Title: Arabidopsis thaliana NSP5, Thiohydroximate-O-sulfate sulfur/sulfate-lyase (nitrile-forming) NSP5 [Q93XW5]

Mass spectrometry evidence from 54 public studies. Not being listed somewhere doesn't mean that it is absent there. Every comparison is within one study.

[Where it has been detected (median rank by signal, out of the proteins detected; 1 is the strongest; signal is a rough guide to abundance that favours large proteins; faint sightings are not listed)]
• dry seed; #300 of 2800 (1 study)
• cell suspension culture; #770 of 4800 (1 study)
• seed; #440 of 1400 (3 studies, 380 to 570)
• seedling; #1300 of 3900 (18 studies, middle half 920 to 1600)
• root; #1700 of 6600 (5 studies, 740 to 3800)
• seedling (Arabidopsis thaliana with Actinacidiphila cocklensis); #1000 of 2400 (1 study)
• seedling (Arabidopsis thaliana with Actinacidiphila bryophytorum); #1000 of 2400 (1 study)
• shoot; #1400 of 4400 (5 studies, 1100 to 2300)
• leaf epidermis; #1400 of 3700 (1 study)
• cultured cells; #1500 of 3500 (3 studies, 1100 to 2300)
• leaf; #1500 of 3100 (6 studies, 340 to 1800)
• rosette; #1600 of 3100 (4 studies, 780 to 3100)
• whole plant; #1900 of 4600 (5 studies, 1100 to 4700)
• leaf epidermis (Arabidopsis thaliana with Fusarium graminearum); #1900 of 3600 (1 study)

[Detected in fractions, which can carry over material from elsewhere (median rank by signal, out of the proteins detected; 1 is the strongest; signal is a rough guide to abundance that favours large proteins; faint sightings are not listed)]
• seed, polysomes; #220 of 5300 (1 study)
• hypocotyl, cytosol; #210 of 2900 (1 study)
• seed, monosomes; #320 of 6300 (1 study)
• cell suspension culture, soluble fraction; #1200 of 6000 (1 study)

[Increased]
• Cvi-0 vs Col-0, imbibed seeds, monosomal fraction — seeds of Arabidopsis thaliana accession Cvi-0 vs seeds of Arabidopsis thaliana accession Col-0 — 5.4-fold (n=3)
• Cvi-0 vs Col-0, imbibed seeds, polysomal fraction — seeds of Arabidopsis thaliana accession Cvi-0 vs seeds of Arabidopsis thaliana accession Col-0 — 4.6-fold (n=3)
• gun1-101 clpc1 double mutant (20 days) vs wild type (11 days) — seedlings of Arabidopsis thaliana Col-0 — 1.7-fold (n=3)
• 150 mM NaCl for 2 days vs untreated, in Col-0 — seedlings of Arabidopsis thaliana Col-0 — 5.4-fold (n=3)
• 150 mM NaCl for 2 days vs untreated, in bes1-D — seedlings of Arabidopsis thaliana bes1-D mutant — 4.6-fold (n=3)
• snap33-1 mutant vs wild type — 12-day-old Arabidopsis thaliana seedlings — 1.5-fold (n=3)
• var1-1 mutant vs wild type, under cold stress at 12 °C — whole Arabidopsis thaliana plants — 3.2-fold (n=3)
• light-grown vs dark-grown — Arabidopsis thaliana cell suspension cultures — 1.8-fold (n=4)
• carbon starvation vs control with carbon — Arabidopsis thaliana Col-0 plants — 11-fold (n=4)
• nitrogen starvation vs control with nitrogen — Arabidopsis thaliana Col-0 plants — 3-fold (n=4)
• carbon starvation vs control with carbon, in atg5 knockout — Arabidopsis thaliana plants — 17-fold (n=4)
• nitrogen starvation vs control with nitrogen, in atg5 knockout — Arabidopsis thaliana plants — 4.6-fold (n=4); this study has 4 more such comparisons

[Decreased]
• 72 h vs 48 h after imbibition — seeds of Arabidopsis thaliana Col-0 — 1.9-fold (n=3)
• imbibed (48 h) vs after-ripened seeds, monosomal fraction — seeds of Arabidopsis thaliana accession Col-0 — 4.3-fold (n=3)
• imbibed (48 h) vs freshly harvested seeds, polysomal fraction — seeds of Arabidopsis thaliana accession Col-0 — 7.6-fold (n=3)
• 48 h white light vs 0 h (etiolated) — whole seedlings of Arabidopsis thaliana Col-0 grown 3 days in the dark — 1.5-fold (n=3)

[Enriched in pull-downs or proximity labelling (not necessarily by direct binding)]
• K48-linked tetraubiquitin pull-down vs monoubiquitin — pull-downs from leaves of four-week-old Arabidopsis thaliana plants 24 h after inoculation with Pseudomonas syringae pv. maculicola ES4326 — 2.3-fold (n=3)
• M1-linked tetraubiquitin pull-down vs monoubiquitin — pull-downs from leaves of four-week-old Arabidopsis thaliana plants 24 h after inoculation with Pseudomonas syringae pv. maculicola ES4326 — 2.5-fold (n=3)
• GFP-AGO1 pull-down vs Col-0 (no GFP) control pull-down, both after 1 h at 37°C — anti-GFP pull-downs from Arabidopsis thaliana seedlings — quantified only in GFP-AGO1 bait (n=4)
• AHA-labelled click enrichment vs no-AHA control — click-enriched newly synthesized proteins from Arabidopsis thaliana seedlings — 2.3-fold (n=4)